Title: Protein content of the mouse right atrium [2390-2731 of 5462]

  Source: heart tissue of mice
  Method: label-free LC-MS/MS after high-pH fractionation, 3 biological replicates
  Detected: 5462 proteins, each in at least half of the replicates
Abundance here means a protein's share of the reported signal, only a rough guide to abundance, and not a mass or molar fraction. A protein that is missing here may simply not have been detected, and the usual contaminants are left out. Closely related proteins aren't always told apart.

rank	gene	accession	name	amount (ppm)	found_in
2390	Srrm2	Q8BTI8	Serine/arginine repetitive matrix protein 2	25	3/3
2391	Ube2v2	Q9D2M8	Ubiquitin-conjugating enzyme E2 variant 2	25	3/3
2392	Csnk1a1	Q8BK63	Casein kinase I isoform alpha	25	3/3
2393	Pfdn5	Q9WU28	Prefoldin subunit 5	25	3/3
2394	Tars2	Q3UQ84	Threonine--tRNA ligase, mitochondrial	25	3/3
2395	Treml1	Q8K558	Trem-like transcript 1 protein	25	3/3
2396	Sorbs3	Q9R1Z8	Vinexin	25	3/3
2397	Emd	O08579	Emerin	25	3/3
2398	Ppp2r5d	ENSMUSP00000002839	protein phosphatase 2, regulatory subunit B, delta	25	3/3
2399	Kcnj3	P63250	G protein-activated inward rectifier potassium channel 1	25	3/3
2400	Raly	Q64012	RNA-binding protein Raly	25	3/3
2401	Wasf2	Q8BH43	Actin-binding protein WASF2	25	3/3
2402	Cd2ap	Q9JLQ0	CD2-associated protein	25	3/3
2403	Itgb4	A2A863	Integrin beta-4	25	3/3
2404	RtcA	Q9D7H3	RNA 3'-terminal phosphate cyclase	25	3/3
2405	Pdcd10	Q8VE70	Programmed cell death protein 10	25	3/3
2406	Coro7	Q9D2V7	Coronin-7	25	3/3
2407	Tial1	P70318	Nucleolysin TIAR	25	3/3
2408	Gmppa	Q922H4	Mannose-1-phosphate guanylyltransferase regulatory subunit alpha	25	3/3
2409	Arpin	Q9D0A3	Arpin	25	3/3
2410	Ppat	Q8CIH9	Amidophosphoribosyltransferase	24	3/3
2411	Tbc1d15	Q9CXF4	TBC1 domain family member 15	24	3/3
2412	Lsm6	P62313	U6 snRNA-associated Sm-like protein LSm6	24	3/3
2413	Arhgef7	Q9ES28	Rho guanine nucleotide exchange factor 7	24	3/3
2414	Tmx2	Q9D710	Thioredoxin-related transmembrane protein 2	24	3/3
2415	Stx17	Q9D0I4	Syntaxin-17	24	3/3
2416	Ifi47	ENSMUSP00000104825	interferon gamma inducible protein 47	24	3/3
2417	Guk1	Q64520	Guanylate kinase	24	3/3
2418	Pycard	Q9EPB4	Apoptosis-associated speck-like protein containing a CARD	24	3/3
2419	Mcat	Q8R3F5	Malonyl-CoA-acyl carrier protein transacylase, mitochondrial	24	3/3
2420	Fsd2	Q8BZ52	Fibronectin type III and SPRY domain-containing protein 2	24	3/3
2421	Zc3hav1	Q3UPF5	Zinc finger CCCH-type antiviral protein 1	24	3/3
2422	Mbl2	P41317	Mannose-binding protein C	24	3/3
2423	Bcap29	Q61334	B-cell receptor-associated protein 29	24	3/3
2424	Vps13a	Q5H8C4	Intermembrane lipid transfer protein VPS13A	24	3/3
2425	Carm1	Q9WVG6	Histone-arginine methyltransferase CARM1	24	3/3
2426	Vps4b	P46467	Vacuolar protein sorting-associated protein 4B	24	3/3
2427	Dennd4c	A6H8H2	DENN domain-containing protein 4C	24	3/3
2428	Ap3m1	Q9JKC8	AP-3 complex subunit mu-1	24	3/3
2429	Agps	ENSMUSP00000041967	alkylglycerone phosphate synthase	24	3/3
2430	Plod1	Q9R0E2	Procollagen-lysine,2-oxoglutarate 5-dioxygenase 1	24	3/3
2431	Abcb1a	P21447	ATP-dependent translocase ABCB1	24	3/3
2432	Cav2	Q9WVC3	Caveolin-2	24	3/3
2433	Smpd4	Q6ZPR5	Sphingomyelin phosphodiesterase 4	24	3/3
2434	Timmdc1	Q8BUY5	Complex I assembly factor TIMMDC1, mitochondrial	24	3/3
2435	Tmx3	Q8BXZ1	Protein disulfide-isomerase TMX3	24	3/3
2436	Hectd4	ENSMUSP00000048345	predicted gene 15800	24	3/3
2437	Ensa	P60840	Alpha-endosulfine	24	3/3
2438	Top3b	Q9Z321	DNA topoisomerase 3-beta-1	24	3/3
2439	Ranbp3	Q9CT10	Ran-binding protein 3	24	3/3
2440	Czib	Q8BHG2	CXXC motif containing zinc binding protein	24	3/3
2441	Map4k4	ENSMUSP00000126961	mitogen-activated protein kinase kinase kinase kinase 4	24	3/3
2442	Anp32e	P97822	Acidic leucine-rich nuclear phosphoprotein 32 family member E	24	3/3
2443	Col18a1	P39061	Collagen alpha-1(XVIII) chain	24	3/3
2444	Actr10	Q9QZB7	Actin-related protein 10	24	3/3
2445	Fmo1	P50285	Flavin-containing monooxygenase 1	24	3/3
2446	Ndufaf5	A2APY7	Arginine-hydroxylase NDUFAF5, mitochondrial	24	3/3
2447	Rcn3	Q8BH97	Reticulocalbin-3	24	3/3
2448	Ppp2r3a	ENSMUSP00000075327	protein phosphatase 2, regulatory subunit B, alpha	24	3/3
2449	Mrpl58	Q8R035	Large ribosomal subunit protein mL62	24	3/3
2450	Adck1	Q9D0L4	AarF domain-containing protein kinase 1	24	3/3
2451	Fkbp10	Q61576	Peptidyl-prolyl cis-trans isomerase FKBP10	24	3/3
2452	Dhrs7b	Q99J47	Dehydrogenase/reductase SDR family member 7B	24	3/3
2453	Grsf1	Q8C5Q4	G-rich sequence factor 1	24	3/3
2454	Appl2	Q8K3G9	DCC-interacting protein 13-beta	24	3/3
2455	Smc2	Q8CG48	Structural maintenance of chromosomes protein 2	24	2/3
2456	Puf60	Q3UEB3	Poly(U)-binding-splicing factor PUF60	23	3/3
2457	Oxa1l	Q8BGA9	Mitochondrial inner membrane protein OXA1L	23	3/3
2458	Tmem109	Q3UBX0	Voltage-gated monoatomic cation channel TMEM109	23	3/3
2459	Sart3	Q9JLI8	Spliceosome associated factor 3, U4/U6 recycling protein	23	3/3
2460	Twf1	Q91YR1	Twinfilin-1	23	3/3
2461	Cnn3	Q9DAW9	Calponin-3	23	3/3
2462	ENSMUSG00000019797	ENSMUSP00000019932	RIKEN cDNA 1700021F05 gene	23	3/3
2463	Lyrm7	Q9DA03	Complex III assembly factor LYRM7	23	3/3
2464	Uba5	Q8VE47	Ubiquitin-like modifier-activating enzyme 5	23	3/3
2465	Vcan	ENSMUSP00000105173	versican	23	3/3
2466	Nufip2	Q5F2E7	FMR1-interacting protein NUFIP2	23	3/3
2467	Uchl5	Q9WUP7	Ubiquitin carboxyl-terminal hydrolase isozyme L5	23	3/3
2468	Atp6v1h	Q8BVE3	V-type proton ATPase subunit H	23	3/3
2469	Esyt2	Q3TZZ7	Extended synaptotagmin-2	23	3/3
2470	Rheb	Q921J2	GTP-binding protein Rheb	23	3/3
2471	Phyh	O35386	Phytanoyl-CoA dioxygenase, peroxisomal	23	3/3
2472	Erh	P84089	Enhancer of rudimentary homolog	23	3/3
2473	Rbbp4	Q60972	Histone-binding protein RBBP4	23	3/3
2474	Atp13a1	Q9EPE9	Endoplasmic reticulum transmembrane helix translocase	23	3/3
2475	Flii	Q9JJ28	Protein flightless-1 homolog	23	3/3
2476	Brcc3	P46737	Lys-63-specific deubiquitinase BRCC36	23	3/3
2477	Ifi211	P0DOV1	Interferon-activable protein 211	23	3/3
2478	Rabep1	O35551	Rab GTPase-binding effector protein 1	23	3/3
2479	Dtymk	P97930	Thymidylate kinase	23	3/3
2480	Usp7	ENSMUSP00000124093	ubiquitin specific peptidase 7	23	3/3
2481	Stx3	Q64704	Syntaxin-3	23	2/3
2482	Chchd4	Q8VEA4	Mitochondrial intermembrane space import and assembly protein 40	23	3/3
2483	Prxl2a	Q9CYH2	Peroxiredoxin-like 2A	23	3/3
2484	Urod	P70697	Uroporphyrinogen decarboxylase	23	3/3
2485	Drg1	P32233	Developmentally-regulated GTP-binding protein 1	23	3/3
2486	Mrpl44	Q9CY73	Large ribosomal subunit protein mL44	23	3/3
2487	Plcg1	Q62077	1-phosphatidylinositol 4,5-bisphosphate phosphodiesterase gamma-1	23	3/3
2488	Nrdc	Q8BHG1	Nardilysin	23	3/3
2489	Ogdhl	ENSMUSP00000022480	oxoglutarate dehydrogenase-like	23	3/3
2490	Iigp1	Q9QZ85	Interferon-inducible GTPase 1	23	3/3
2491	Gtpbp1	O08582	GTP-binding protein 1	23	3/3
2492	Ostf1	Q62422	Osteoclast-stimulating factor 1	23	3/3
2493	Adam10	O35598	Disintegrin and metalloproteinase domain-containing protein 10	23	3/3
2494	Timm29	Q8BGX2	Mitochondrial import inner membrane translocase subunit Tim29	23	3/3
2495	Mybbp1a	Q7TPV4	Myb-binding protein 1A	23	3/3
2496	Tmem126a	Q9D8Y1	Transmembrane protein 126A	23	3/3
2497	Psmf1	Q8BHL8	Proteasome inhibitor PI31 subunit	23	3/3
2498	Gtf2i	Q9ESZ8	General transcription factor II-I	23	3/3
2499	Steap3	ENSMUSP00000108260	STEAP family member 3	23	3/3
2500	Sirt2	Q8VDQ8	NAD-dependent protein deacetylase sirtuin-2	22	3/3
2501	Pcbd2	Q9CZL5	Pterin-4-alpha-carbinolamine dehydratase 2	22	3/3
2502	Tomm22	Q9CPQ3	Mitochondrial import receptor subunit TOM22 homolog	22	3/3
2503	Hint3	Q9CPS6	Adenosine 5'-monophosphoramidase HINT3	22	3/3
2504	Stk38	Q91VJ4	Serine/threonine-protein kinase 38	22	3/3
2505	Fgl2	P12804	Fibroleukin	22	3/3
2506	Rhog	P84096	Rho-related GTP-binding protein RhoG	22	3/3
2507	Commd9	Q8K2Q0	COMM domain-containing protein 9	22	3/3
2508	Fbxo40	P62932	F-box only protein 40	22	3/3
2509	Hebp1	ENSMUSP00000042232	heme binding protein 1	22	3/3
2510	Trak1	Q6PD31	Trafficking kinesin-binding protein 1	22	3/3
2511	Dpt	Q9QZZ6	Dermatopontin	22	3/3
2512	Plekha7	Q3UIL6	Pleckstrin homology domain-containing family A member 7	22	3/3
2513	Hypk	ENSMUSP00000117946	huntingtin interacting protein K	22	3/3
2514	Gp1ba	O35930	Platelet glycoprotein Ib alpha chain	22	3/3
2515	Git2	Q9JLQ2	ARF GTPase-activating protein GIT2	22	3/3
2516	Usp4	P35123	Ubiquitin carboxyl-terminal hydrolase 4	22	3/3
2517	Tomm5	B1AXP6	Mitochondrial import receptor subunit TOM5 homolog	22	3/3
2518	Mpv17	P19258	Mitochondrial inner membrane protein Mpv17	22	3/3
2519	Cd5l	Q9QWK4	CD5 antigen-like	22	3/3
2520	Rbm39	Q8VH51	RNA-binding protein 39	22	3/3
2521	Mrpl48	ENSMUSP00000116090	mitochondrial ribosomal protein L48	22	3/3
2522	Armt1	A6H630	Damage-control phosphatase ARMT1	22	3/3
2523	Pglyrp2	Q8VCS0	N-acetylmuramoyl-L-alanine amidase	22	3/3
2524	Cryzl2	Q3UNZ8	Quinone oxidoreductase-like protein 2	22	3/3
2525	Gpsm1	Q6IR34	G-protein-signaling modulator 1	22	3/3
2526	Pspc1	Q8R326	Paraspeckle component 1	22	3/3
2527	Gp1bb	ENSMUSP00000059270	glycoprotein Ib, beta polypeptide	22	3/3
2528	Arfip1	G5E8V9	Arfaptin-1	22	3/3
2529	Sec14l2	Q99J08	SEC14-like protein 2	22	3/3
2530	Map1s	Q8C052	Microtubule-associated protein 1S	22	3/3
2531	Syn2	Q64332	Synapsin-2	22	3/3
2532	U2af2	ENSMUSP00000005041	U2 small nuclear ribonucleoprotein auxiliary factor (U2AF) 2	22	3/3
2533	Rbm20	Q3UQS8	RNA-binding protein 20	22	3/3
2534	Snap29	Q9ERB0	Synaptosomal-associated protein 29	22	3/3
2535	Ppp1r14c	Q8R4S0	Protein phosphatase 1 regulatory subunit 14C	22	3/3
2536	Septin5	Q9Z2Q6	Septin-5	22	3/3
2537	Dmtn	Q9WV69	Dematin	22	3/3
2538	Ube2l6	Q9QZU9	Ubiquitin/ISG15-conjugating enzyme E2 L6	22	3/3
2539	Fbxo22	Q78JE5	F-box only protein 22	22	3/3
2540	Uqcc2	Q9CQY6	Ubiquinol-cytochrome c reductase complex assembly factor 2	22	3/3
2541	Rhoc	Q62159	Rho-related GTP-binding protein RhoC	22	3/3
2542	Phgdh	Q61753	D-3-phosphoglycerate dehydrogenase	22	3/3
2543	Gna13	P27601	Guanine nucleotide-binding protein subunit alpha-13	22	3/3
2544	Grcc10	O35127	Protein C10	22	3/3
2545	Gmds	Q8K0C9	GDP-mannose 4,6 dehydratase	22	3/3
2546	Selenop	P70274	Selenoprotein P	22	3/3
2547	Mical3	ENSMUSP00000096056	microtubule associated monooxygenase, calponin and LIM domain containing 3	22	3/3
2548	Tgfb1i1	Q62219	Transforming growth factor beta-1-induced transcript 1 protein	22	3/3
2549	Sparc	P07214	SPARC	21	3/3
2550	Mrpl27	Q99N92	Large ribosomal subunit protein bL27m	21	3/3
2551	Nucb2	P81117	Nucleobindin-2	21	3/3
2552	Wfs1	P56695	Wolframin	21	3/3
2553	Fcgrt	Q61559	IgG receptor FcRn large subunit p51	21	3/3
2554	Stx5	Q8K1E0	Syntaxin-5	21	3/3
2555	Itgav	P43406	Integrin alpha-V	21	3/3
2556	Yap1	P46938	Transcriptional coactivator YAP1	21	3/3
2557	Lyn	P25911	Tyrosine-protein kinase Lyn	21	3/3
2558	Tm9sf3	ENSMUSP00000025989	transmembrane 9 superfamily member 3	21	3/3
2559	Nmral1	Q8K2T1	NmrA-like family domain-containing protein 1	21	3/3
2560	Nppb	P40753	Natriuretic peptides B	21	3/3
2561	Scamp3	O35609	Secretory carrier-associated membrane protein 3	21	3/3
2562	Gng12	Q9DAS9	Guanine nucleotide-binding protein G(I)/G(S)/G(O) subunit gamma-12	21	3/3
2563	Prkd2	Q8BZ03	Serine/threonine-protein kinase D2	21	3/3
2564	Vps13d	ENSMUSP00000020441	vacuolar protein sorting 13 D (yeast)	21	3/3
2565	Gfer	P56213	FAD-linked sulfhydryl oxidase ALR	21	3/3
2566	Eef1e1	Q9D1M4	Eukaryotic translation elongation factor 1 epsilon-1	21	3/3
2567	Abcd3	P55096	ATP-binding cassette sub-family D member 3	21	3/3
2568	Polr2b	Q8CFI7	DNA-directed RNA polymerase II subunit RPB2	21	3/3
2569	Sec24b	ENSMUSP00000001079	Sec24 related gene family, member B (S. cerevisiae)	21	3/3
2570	Ftl1	ENSMUSP00000092002	ferritin light chain 1	21	3/3
2571	Myg1	Q9JK81	MYG1 exonuclease	21	3/3
2572	Snrpa	Q62189	U1 small nuclear ribonucleoprotein A	21	3/3
2573	Lgals7	ENSMUSP00000080179	lectin, galactose binding, soluble 7	21	3/3
2574	Bub3	Q9WVA3	Mitotic checkpoint protein BUB3	21	3/3
2575	Arfgef1	G3X9K3	Brefeldin A-inhibited guanine nucleotide-exchange protein 1	21	3/3
2576	Thumpd1	Q99J36	THUMP domain-containing protein 1	21	3/3
2577	Entpd2	O55026	Ectonucleoside triphosphate diphosphohydrolase 2	21	3/3
2578	Mrpl47	Q8K2Y7	Large ribosomal subunit protein uL29m	21	3/3
2579	Fkbp5	Q64378	Peptidyl-prolyl cis-trans isomerase FKBP5	21	3/3
2580	Itgb1bp2	Q9R000	Integrin beta-1-binding protein 2	21	3/3
2581	Klhl31	ENSMUSP00000059643	kelch-like 31	21	3/3
2582	Grb14	Q9JLM9	Growth factor receptor-bound protein 14	21	3/3
2583	Ipo7	Q9EPL8	Importin-7	21	3/3
2584	Mrps17	Q9CQE3	Small ribosomal subunit protein uS17m	21	3/3
2585	Acss2	Q9QXG4	Acetyl-coenzyme A synthetase, cytoplasmic	21	3/3
2586	Abhd16a	Q9Z1Q2	Phosphatidylserine lipase ABHD16A	21	3/3
2587	Pck2	ENSMUSP00000038555	phosphoenolpyruvate carboxykinase 2 (mitochondrial)	20	3/3
2588	Cpq	Q9WVJ3	Carboxypeptidase Q	20	3/3
2589	Nek7	ENSMUSP00000027642	NIMA (never in mitosis gene a)-related expressed kinase 7	20	3/3
2590	Tbl2	Q9R099	Transducin beta-like protein 2	20	3/3
2591	Tmem11	Q8BK08	Transmembrane protein 11, mitochondrial	20	3/3
2592	Basp1	Q91XV3	Brain acid soluble protein 1	20	3/3
2593	Itga5	P11688	Integrin alpha-5	20	3/3
2594	Mfap2	P55002	Microfibrillar-associated protein 2	20	3/3
2595	Pnpla8	Q8K1N1	Calcium-independent phospholipase A2-gamma	20	3/3
2596	Mrc2	Q64449	C-type mannose receptor 2	20	3/3
2597	Nudcd3	Q8R1N4	NudC domain-containing protein 3	20	3/3
2598	Igtp	Q9DCE9	Immunity-related GTPase family M protein 3	20	3/3
2599	Abcf1	Q6P542	ATP-binding cassette sub-family F member 1	20	3/3
2600	Rps29	P62274	Small ribosomal subunit protein uS14	20	3/3
2601	Mrpl53	Q9D1H8	Large ribosomal subunit protein mL53	20	3/3
2602	Gosr2	O35166	Golgi SNAP receptor complex member 2	20	3/3
2603	Tbrg4	Q91YM4	FAST kinase domain-containing protein 4	20	3/3
2604	Tm9sf2	P58021	Transmembrane 9 superfamily member 2	20	3/3
2605	Faf2	Q3TDN2	FAS-associated factor 2	20	3/3
2606	Ppm1g	Q61074	Protein phosphatase 1G	20	3/3
2607	Cd81	P35762	CD81 antigen	20	3/3
2608	Tmem214	ENSMUSP00000037484	transmembrane protein 214	20	3/3
2609	Ccar1	Q8CH18	Cell division cycle and apoptosis regulator protein 1	20	3/3
2610	Babam1	Q3UI43	BRISC and BRCA1-A complex member 1	20	3/3
2611	Snrpg	P62309	Small nuclear ribonucleoprotein G	20	3/3
2612	Agap3	ENSMUSP00000024123	ArfGAP with GTPase domain, ankyrin repeat and PH domain 3	20	3/3
2613	Edf1	Q9JMG1	Endothelial differentiation-related factor 1	20	3/3
2614	Atp6v0d1	P51863	V-type proton ATPase subunit d 1	20	3/3
2615	Dpp9	Q8BVG4	Dipeptidyl peptidase 9	20	3/3
2616	Erc1	Q99MI1	ELKS/Rab6-interacting/CAST family member 1	20	3/3
2617	Serpina10	Q8R121	Protein Z-dependent protease inhibitor	20	3/3
2618	Scly	ENSMUSP00000027532	selenocysteine lyase	20	3/3
2619	Arl3	Q9WUL7	ADP-ribosylation factor-like protein 3	20	3/3
2620	Atp6v1g1	Q9CR51	V-type proton ATPase subunit G 1	20	3/3
2621	Manba	ENSMUSP00000029814	mannosidase, beta A, lysosomal	20	3/3
2622	Hpcal1	P62748	Hippocalcin-like protein 1	20	3/3
2623	Dnajc7	Q9QYI3	DnaJ homolog subfamily C member 7	20	3/3
2624	Ap3d1	O54774	AP-3 complex subunit delta-1	20	3/3
2625	Sms	P97355	Spermine synthase	20	3/3
2626	Pcyt2	Q922E4	Ethanolamine-phosphate cytidylyltransferase	20	3/3
2627	Kiaa1468	ENSMUSP00000039178	RIKEN cDNA 2310035C23 gene	20	3/3
2628	Cab39l	Q9DB16	Calcium-binding protein 39-like	20	3/3
2629	Zfpl1	Q9DB43	Zinc finger protein-like 1	20	3/3
2630	Dek	Q7TNV0	Protein DEK	20	3/3
2631	Art1	Q60935	GPI-linked NAD(P)(+)--arginine ADP-ribosyltransferase 1	20	3/3
2632	Lias	ENSMUSP00000031101	lipoic acid synthetase	20	3/3
2633	Lgalsl	Q8VED9	Galectin-related protein	20	3/3
2634	Nfkb1	P25799	Nuclear factor NF-kappa-B p105 subunit	20	3/3
2635	Birc6	O88738	Dual E2 ubiquitin-conjugating enzyme/E3 ubiquitin-protein ligase BIRC6	19	3/3
2636	Sec62	Q8BU14	Translocation protein SEC62	19	3/3
2637	Snx27	Q3UHD6	Sorting nexin-27	19	3/3
2638	Stk10	O55098	Serine/threonine-protein kinase 10	19	3/3
2639	Baz1b	Q9Z277	Tyrosine-protein kinase BAZ1B	19	3/3
2640	Surf1	P09925	Surfeit locus protein 1	19	3/3
2641	Usp28	Q5I043	Ubiquitin carboxyl-terminal hydrolase 28	19	3/3
2642	Iah1	Q9DB29	Isoamyl acetate-hydrolyzing esterase 1 homolog	19	3/3
2643	Antxr2	Q6DFX2	Anthrax toxin receptor 2	19	3/3
2644	Gcat	O88986	2-amino-3-ketobutyrate coenzyme A ligase, mitochondrial	19	3/3
2645	Wdr44	Q6NVE8	WD repeat-containing protein 44	19	3/3
2646	H2-K1	P01901	H-2 class I histocompatibility antigen, K-B alpha chain	19	3/3
2647	Coro6	Q920M5	Coronin-6	19	3/3
2648	Bag5	Q8CI32	BAG family molecular chaperone regulator 5	19	3/3
2649	Csad	Q9DBE0	Cysteine sulfinic acid decarboxylase	19	3/3
2650	Lcmt1	ENSMUSP00000033025	leucine carboxyl methyltransferase 1	19	3/3
2651	Enpep	P16406	Glutamyl aminopeptidase	19	3/3
2652	Tax1bp3	Q9DBG9	Tax1-binding protein 3	19	3/3
2653	Lztfl1	Q9JHQ5	Leucine zipper transcription factor-like protein 1	19	3/3
2654	Heatr5a	Q5PRF0	HEAT repeat-containing protein 5A	19	2/3
2655	Tmed3	Q78IS1	Transmembrane emp24 domain-containing protein 3	19	3/3
2656	Casp6	O08738	Caspase-6	19	3/3
2657	Rala	P63321	Ras-related protein Ral-A	19	3/3
2658	Wdr37	Q8CBE3	WD repeat-containing protein 37	19	3/3
2659	Mob4	Q6PEB6	MOB-like protein phocein	19	3/3
2660	Naa10	Q9QY36	N-alpha-acetyltransferase 10	19	3/3
2661	Dynll1	P63168	Dynein light chain 1, cytoplasmic	19	3/3
2662	Ube2z	Q3UE37	Ubiquitin-conjugating enzyme E2 Z	19	3/3
2663	Fyb1	O35601	FYN-binding protein 1	19	3/3
2664	Stt3b	ENSMUSP00000035010	STT3, subunit of the oligosaccharyltransferase complex, homolog B (S. cerevisiae)	19	3/3
2665	Psd3	Q2PFD7	PH and SEC7 domain-containing protein 3	19	3/3
2666	Sptbn2	ENSMUSP00000008991	spectrin beta, non-erythrocytic 2	19	3/3
2667	Gipc1	Q9Z0G0	PDZ domain-containing protein GIPC1	19	3/3
2668	Swap70	Q6A028	Switch-associated protein 70	19	3/3
2669	Agfg1	Q8K2K6	Arf-GAP domain and FG repeat-containing protein 1	19	3/3
2670	Gnaq	P21279	Guanine nucleotide-binding protein G(q) subunit alpha	19	3/3
2671	Tomm6	Q9CQN3	Mitochondrial import receptor subunit TOM6 homolog	19	3/3
2672	Ppp2r5e	Q61151	Serine/threonine-protein phosphatase 2A 56 kDa regulatory subunit epsilon isoform	19	3/3
2673	Dnajc13	ENSMUSP00000035170	DnaJ (Hsp40) homolog, subfamily C, member 13	19	3/3
2674	Gaa	P70699	Lysosomal alpha-glucosidase	19	3/3
2675	Golim4	Q8BXA1	Golgi integral membrane protein 4	19	3/3
2676	Nwd2	Q6P5U7	NACHT and WD repeat domain-containing protein 2	19	3/3
2677	Strn4	P58404	Striatin-4	19	3/3
2678	Pyurf	Q9D1C3	Protein preY, mitochondrial	19	3/3
2679	Rnase4	ENSMUSP00000127274	ribonuclease, RNase A family 4	19	3/3
2680	C1qbp	ENSMUSP00000077612	complement component 1, q subcomponent binding protein	19	3/3
2681	Ttll12	Q3UDE2	Tubulin--tyrosine ligase-like protein 12	19	3/3
2682	Otud4	B2RRE7	OTU domain-containing protein 4	19	3/3
2683	Arhgap31	A6X8Z5	Rho GTPase-activating protein 31	19	3/3
2684	Tmtc3	ENSMUSP00000061470	transmembrane and tetratricopeptide repeat containing 3	19	3/3
2685	Tmem65	Q4VAE3	Transmembrane protein 65	19	3/3
2686	Pcna	P17918	Proliferating cell nuclear antigen	19	3/3
2687	Snap47	Q8R570	Synaptosomal-associated protein 47	19	3/3
2688	Acot11	Q8VHQ9	Acyl-coenzyme A thioesterase 11	18	3/3
2689	Trabd	Q99JY4	TraB domain-containing protein	18	3/3
2690	Abi3bp	ENSMUSP00000036257	ABI gene family, member 3 (NESH) binding protein	18	3/3
2691	Stam	P70297	Signal transducing adapter molecule 1	18	3/3
2692	Dcakd	Q8BHC4	Dephospho-CoA kinase domain-containing protein	18	3/3
2693	Rraga/Rragb	Q80X95	Ras-related GTP-binding protein A	18	3/3
2694	Rpe	Q8VEE0	Ribulose-phosphate 3-epimerase	18	3/3
2695	Atp6v1d	P57746	V-type proton ATPase subunit D	18	3/3
2696	Kng2	ENSMUSP00000097623	kininogen 2	18	3/3
2697	P3h1	ENSMUSP00000099723	leprecan 1	18	3/3
2698	Mrps18a	ENSMUSP00000024763	mitochondrial ribosomal protein S18A	18	3/3
2699	Odr4	Q4PJX1	Protein odr-4 homolog	18	3/3
2700	Egln1	Q91YE3	Egl nine homolog 1	18	3/3
2701	Hacd3	Q8K2C9	Very-long-chain (3R)-3-hydroxyacyl-CoA dehydratase 3	18	3/3
2702	Trmu	Q9DAT5	Mitochondrial tRNA-specific 2-thiouridylase 1	18	3/3
2703	Zc3h15	Q3TIV5	Zinc finger CCCH domain-containing protein 15	18	3/3
2704	Pelo	Q80X73	Protein pelota homolog	18	3/3
2705	Znf512	Q69Z99	Zinc finger protein 512	18	3/3
2706	Plcb4	ENSMUSP00000105736	phospholipase C, beta 4	18	3/3
2707	Snf8	Q9CZ28	Vacuolar-sorting protein SNF8	18	3/3
2708	Serpina3m	Q03734	Serine protease inhibitor A3M	18	3/3
2709	Arhgap5	P97393	Rho GTPase-activating protein 5	18	3/3
2710	Asah1	Q9WV54	Acid ceramidase	18	3/3
2711	Htatip2	Q9Z2G9	Protein HTATIP2	18	3/3
2712	Gbp7	Q91Z40	Guanylate-binding protein 7	18	3/3
2713	Klc4	Q9DBS5	Kinesin light chain 4	18	3/3
2714	Fry	E9Q8I9	Protein furry homolog	18	3/3
2715	Znf22	Q9ERU3	Zinc finger protein 22	18	3/3
2716	Vcpip1	ENSMUSP00000051248	valosin containing protein (p97)/p47 complex interacting protein 1	18	3/3
2717	Nckap1	P28660	Nck-associated protein 1	18	3/3
2718	Ubr3	Q5U430	E3 ubiquitin-protein ligase UBR3	18	3/3
2719	Cnot1	Q6ZQ08	CCR4-NOT transcription complex subunit 1	18	3/3
2720	F5	O88783	Coagulation factor V	18	3/3
2721	Pon2	Q62086	Serum paraoxonase/arylesterase 2	18	3/3
2722	Eif2b3	ENSMUSP00000102056	eukaryotic translation initiation factor 2B, subunit 3	18	3/3
2723	Pds5b	Q4VA53	Sister chromatid cohesion protein PDS5 homolog B	18	3/3
2724	Nbas	ENSMUSP00000036082	neuroblastoma amplified sequence	18	3/3
2725	Tmem256	Q5F285	Transmembrane protein 256	18	3/3
2726	Nde1	Q9CZA6	Nuclear distribution protein nudE homolog 1	18	3/3
2727	Enah	ENSMUSP00000077781	enabled homolog (Drosophila)	18	3/3
2728	Cnst	Q8CBC4	Consortin	18	3/3
2729	Slain2	Q8CI08	SLAIN motif-containing protein 2	18	3/3
2730	Bag1	ENSMUSP00000030125	BCL2-associated athanogene 1	18	3/3
2731	Prph	ENSMUSP00000049303	peripherin	18	3/3